Sus scrofa SLC26A3 Solute carrier family 26 member 3

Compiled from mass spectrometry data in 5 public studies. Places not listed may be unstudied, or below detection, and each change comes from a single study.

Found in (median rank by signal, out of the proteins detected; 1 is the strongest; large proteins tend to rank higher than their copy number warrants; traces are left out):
distal colon: no. 1300 of 3200 (1 study)
proximal colon: no. 1500 of 3500 (1 study)
cecum: no. 1900 of 3500 (1 study)

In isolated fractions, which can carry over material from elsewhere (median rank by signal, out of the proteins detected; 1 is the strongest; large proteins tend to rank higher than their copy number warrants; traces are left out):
seminal plasma, extracellular vesicles: no. 60 of 1500 (4 studies, 37 to 68)